== Extracellular matrix-binding protein ebh (ebh), Staphylococcus aureus [Q2FYJ6] ==

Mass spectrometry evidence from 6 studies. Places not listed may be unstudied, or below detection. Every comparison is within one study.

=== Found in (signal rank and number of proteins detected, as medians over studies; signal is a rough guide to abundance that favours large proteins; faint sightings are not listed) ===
  cultured cells | #750 of 1300 (4 studies, 99 to 840)

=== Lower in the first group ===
  A549 cell infection environment vs TSB medium [ciprofloxacin-resistant Staphylococcus aureus (strain NCTC 8325 background)]: 3.3x (n=3)
  16 h vs 3 h of growth [secreted proteins from Staphylococcus aureus USA300 LAC cultures grown in TSB]: 2.2x (n=4)
  SS1045B (0.5 uM, 18 h) vs DMSO vehicle [culture supernatant (secretome) of methicillin-resistant Staphylococcus aureus MRSA-1369 grown in chemically defined medium]: 2.5x (n=3)